Haloferax volcanii TrkA domain protein (trkA2)

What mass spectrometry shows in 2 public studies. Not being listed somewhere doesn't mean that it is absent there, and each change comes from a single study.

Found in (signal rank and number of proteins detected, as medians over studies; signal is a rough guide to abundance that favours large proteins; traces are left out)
  cultured cells: #400 of 2200 (1 study)

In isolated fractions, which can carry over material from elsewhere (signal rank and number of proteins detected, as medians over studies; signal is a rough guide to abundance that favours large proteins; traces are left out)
  cultured cells, membranes: #320 of 2200 (1 study)
  cultured cells, soluble fraction: #600 of 2200 (1 study)